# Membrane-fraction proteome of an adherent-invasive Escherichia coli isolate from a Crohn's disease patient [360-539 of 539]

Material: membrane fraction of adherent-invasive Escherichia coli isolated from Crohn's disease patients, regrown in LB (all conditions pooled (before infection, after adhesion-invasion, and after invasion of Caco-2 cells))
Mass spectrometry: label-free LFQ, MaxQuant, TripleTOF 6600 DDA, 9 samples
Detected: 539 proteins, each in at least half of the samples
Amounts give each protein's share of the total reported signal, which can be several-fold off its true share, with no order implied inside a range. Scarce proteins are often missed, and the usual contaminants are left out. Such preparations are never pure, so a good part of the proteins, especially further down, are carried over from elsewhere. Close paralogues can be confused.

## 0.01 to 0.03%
3-oxoacyl-ACP reductase (KZO72640.1)
peptidase (KZO72642.1)
acyl-CoA dehydrogenase (KZO73365.1)
hypothetical protein TH56_23630, partial (KZO73489.1)
beta-lactamase TEM (KZO73533.1)
pyridoxal phosphate phosphatase (KZO73686.1)
porin (KZO73710.1)
gamma-glutamyl kinase (KZO73782.1)
fermentation/respiration switch protein (KZO73785.1)
50S ribosomal protein L23 (KZO73809.1)
50S ribosomal protein L24 (KZO73817.1)
30S ribosomal protein S14 (KZO73819.1)
50S ribosomal protein L18 (KZO73820.1)
50S ribosomal protein L30 (KZO73821.1)
anti-RNA polymerase sigma 70 factor (KZO73891.1)
NAD-dependent DNA ligase LigA (KZO73958.1)
KZO73979.1
30S ribosomal protein S18 (KZO74002.1)
thioredoxin (KZO74035.1)
nitrate reductase (KZO74056.1)
diacylglyceryl transferase (KZO74162.1)
integration host factor subunit beta (KZO74350.1)
23S rRNA pseudouridylate synthase (KZO74381.1)
dimethyl sulfoxide reductase (KZO74457.1)
amino acid ABC transporter permease (KZO74461.1)
porphobilinogen deaminase (KZO74501.1)
c-di-GMP phosphodiesterase (KZO74572.1)
2-methylisocitrate lyase (KZO74583.1)
single-stranded DNA-binding protein (KZO74675.1)
aspartate kinase (KZO74699.1)
protease (KZO74771.1)
trehalose-6-phosphate hydrolase (KZO74835.1)
UDP-N-acetylmuramate:L-alanyl-gamma-D-glutamyl-meso-diaminopimelate ligase (KZO74840.1)
peptidylprolyl isomerase (KZO74860.1)
metalloprotease (KZO74896.1)
D-galactose transporter GalP (KZO74901.1)
L,D-transpeptidase (KZO74980.1)
head processing protein (KZO75062.1)
4-alpha-glucanotransferase (KZO75206.1)
shikimate kinase (KZO75261.1)
hypothetical protein TH56_14660 (KZO75290.1)
SAM-dependent methyltransferase (KZO75298.1)
erythronate-4-phosphate dehydrogenase (KZO75305.1)
NADH dehydrogenase (KZO75329.1)
UDP-4-amino-4-deoxy-L-arabinose formyltransferase (KZO75340.1)
hypothetical protein TH56_15115 (KZO75343.1)
hypothetical protein TH56_14275 (KZO75387.1)
phosphonate metabolism transcriptional regulator PhnF (KZO75391.1)
fumarate reductase (KZO75428.1)
acetylglutamate kinase (KZO75460.1)
glycerol dehydrogenase (KZO75471.1)
triosephosphate isomerase (KZO75491.1)
6-phosphofructokinase (KZO75494.1)
transcriptional regulator (KZO75495.1)
sulfate ABC transporter substrate-binding protein (KZO75506.1)
dihydroxyacetone kinase (KZO75595.1)
dihydroxyacetone kinase (KZO75596.1)
hypothetical protein TH56_12940 (KZO75706.1)
peptide ABC transporter ATP-binding protein (KZO75885.1)
transcriptional regulator (KZO75903.1)
transcriptional regulator (KZO75912.1)
oxidoreductase (KZO75926.1)
hypothetical protein TH56_11795 (KZO75932.1)
6-phosphogluconate dehydrogenase (KZO76016.1)
chain length determinant protein WzzB (KZO76017.1)
UDP-glucose 6-dehydrogenase (KZO76080.1)
malonic semialdehyde reductase (KZO76159.1)
dethiobiotin synthetase (KZO76170.1)
transcriptional regulator (KZO76246.1)
transcriptional regulator NarP (KZO76261.1)
nucleoid-associated protein NdpA (KZO76264.1)
1-phosphofructokinase (KZO76275.1)
pseudouridine-5-phosphate glycosidase (KZO76277.1)
sulfite reductase subunit alpha (KZO76332.1)
tRNA pseudouridine synthase D (KZO76348.1)
lipoprotein NlpD (KZO76350.1)
RNA polymerase sigma factor RpoS (KZO76351.1)
murein hydrolase effector LrgB (KZO76375.1)
glutamate--cysteine ligase (KZO76382.1)
multidrug transporter (KZO76385.1)
anti-sigma E factor (KZO76440.1)
signal peptidase I (KZO76443.1)
GTP-binding protein Era (KZO76445.1)
tRNA (cytidine/uridine-2-O-)-methyltransferase (KZO76468.1)
3-mercaptopyruvate sulfurtransferase (KZO76476.1)
cytoskeletal protein RodZ (KZO76479.1)
4-hydroxy-3-methylbut-2-en-1-yl diphosphate synthase (KZO76480.1)
hypothetical protein TH56_07330 (KZO76601.1)
guanylate kinase (KZO76604.1)
preprotein translocase subunit SecB (KZO76623.1)
bifunctional glyoxylate/hydroxypyruvate reductase B (KZO76662.1)
membrane protein (KZO76684.1)
cold-shock protein (KZO76760.1)
rare lipoprotein A (KZO76767.1)
hypothetical protein TH56_06735 (KZO76775.1)
replication initiation regulator SeqA (KZO76798.1)
hypothetical protein TH56_07000 (KZO76802.1)
ABC transporter ATPase (KZO76872.1)
hypothetical protein TH56_05370 (KZO76879.1)
chaperone-modulator protein CbpM (KZO76897.1)
DNA-binding protein (KZO76898.1)
RNase III inhibitor (KZO76925.1)
putrescine/spermidine ABC transporter ATPase (KZO76989.1)
preprotein translocase subunit SecF (KZO77087.1)
NrdR family transcriptional regulator (KZO77091.1)
thiamine monophosphate kinase (KZO77095.1)
tRNA s(4)U8 sulfurtransferase (KZO77101.1)
membrane protein (KZO77127.1)
hypothetical protein TH56_05005 (KZO77131.1)
ribosome hibernation promoting factor HPF (KZO77219.1)
octaprenyl diphosphate synthase (KZO77228.1)
23S rRNA methyltransferase (KZO77233.1)
dihydropteroate synthase (KZO77234.1)
argininosuccinate synthase (KZO77236.1)
ribosome-binding factor A (KZO77239.1)
lipoprotein NlpI (KZO77243.1)
serine dehydratase (KZO77284.1)
membrane protein (KZO77293.1)
glucuronate isomerase (KZO77298.1)
formamidopyrimidine-DNA glycosylase (KZO77312.1)
hypothetical protein TH56_03910 (KZO77320.1)
hypothetical protein TH56_03920 (KZO77321.1)
membrane protein (KZO77324.1)
3,4-dihydroxy-2-butanone 4-phosphate synthase (KZO77328.1)
aldehyde reductase (KZO77356.1)
16S rRNA methyltransferase (KZO77462.1)
periplasmic protein (KZO77466.1)
hypothetical protein TH56_01900 (KZO77471.1)
deoxyribose-phosphate aldolase (KZO77473.1)
transcriptional regulator (KZO77488.1)
peptidylprolyl isomerase (KZO77531.1)
16S rRNA methyltransferase (KZO77543.1)
UDP-N-acetylmuramoyl-tripeptide--D-alanyl-D-alanine ligase (KZO77545.1)
multidrug ABC transporter ATP-binding protein (KZO77568.1)
glutamate-1-semialdehyde aminotransferase (KZO77588.1)
hypothetical protein TH56_00355 (KZO77760.1)
trehalose phosphatase (KZO77770.1)
arginyl-tRNA synthetase (KZO77780.1)
aspartyl-tRNA synthetase (KZO77787.1)
lipid A biosynthesis (KDO)2-(lauroyl)-lipid IVA acyltransferase (KZO77795.1)
membrane protein (KZO77803.1)
PTS mannose transporter subunit IIC (KZO77829.1)
glutathione peroxidase (KZO77909.1)
murein L,D-transpeptidase (KZO77928.1)
riboflavin synthase subunit alpha (KZO77939.1)
anhydro-N-acetylmuramic acid kinase (KZO77955.1)
pyridoxamine 5-phosphate oxidase (KZO77957.1)
glutathione S-transferase (KZO77959.1)
hypothetical protein TH56_01540 (KZO77977.1)

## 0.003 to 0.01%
DNA topoisomerase I (KZO73600.1)
potassium transporter peripheral membrane component (KZO73834.1)
16S rRNA methyltransferase (KZO73835.1)
thiamine-phosphate pyrophosphorylase (KZO73890.1)
oxidoreductase (KZO74263.1)
Z-ring-associated protein (KZO74265.1)
3-deoxy-manno-octulosonate cytidylyltransferase (KZO74353.1)
cell division protein DamX (KZO75222.1)
peptidylprolyl isomerase (KZO75252.1)
phosphonate C-P lyase (KZO75390.1)
C4-dicarboxylate transporter (KZO75401.1)
membrane protein (KZO75426.1)
oligopeptide transporter ATP-binding component (KZO75572.1)
transcriptional regulator NarL (KZO75582.1)
heat shock chaperone IbpB (KZO75824.1)
hypothetical protein TH56_11050 (KZO76031.1)
glutamate decarboxylase, partial (KZO76117.1)
7-alpha-hydroxysteroid dehydrogenase (KZO76187.1)
serine dehydratase (KZO76310.1)
hydrogenase 3 large subunit (KZO76363.1)
polyphosphate kinase (KZO76494.1)
oxidative-stress-resistance chaperone (KZO77102.1)
septum site-determining protein (KZO77280.1)
diguanylate phosphodiesterase (KZO77340.1)
quinol monooxygenase (KZO77345.1)
UDP-3-O-[3-hydroxymyristoyl] N-acetylglucosamine deacetylase (KZO77548.1)
hypothetical protein TH56_00830 (KZO77827.1)
cysteine desulfurase (KZO77925.1)
superoxide dismutase (KZO77945.1)
lysozyme inhibitor (KZO77956.1)

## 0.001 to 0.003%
hypothetical protein TH56_19740 (KZO74352.1)